## argC – N-acetyl-gamma-glutamyl-phosphate reductase, Streptomyces coelicolor

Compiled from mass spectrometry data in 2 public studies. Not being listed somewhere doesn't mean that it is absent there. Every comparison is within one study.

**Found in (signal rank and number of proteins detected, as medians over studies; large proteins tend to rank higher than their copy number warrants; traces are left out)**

* cultured cells | #760 of 1700 (1 study)

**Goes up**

* strain 2H1A vs wild type — Streptomyces coelicolor colonies grown on SFM agar — 1.7-fold (n=3)
* strain 2H1I vs wild type — Streptomyces coelicolor colonies grown on SFM agar — 79-fold (n=3)
* strain 8H1B vs wild type — Streptomyces coelicolor colonies grown on SFM agar — 1.9-fold (n=3)
* strain 9H1A vs wild type — Streptomyces coelicolor colonies grown on SFM agar — 76-fold (n=3)
* strain 9H1B vs wild type — Streptomyces coelicolor colonies grown on SFM agar — 2.1-fold (n=3)

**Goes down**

* 65 h vs 33 h after inoculation (after vs before phosphate depletion) — mycelium of Streptomyces coelicolor M1152 from batch fermentations — 2.1-fold (n=3)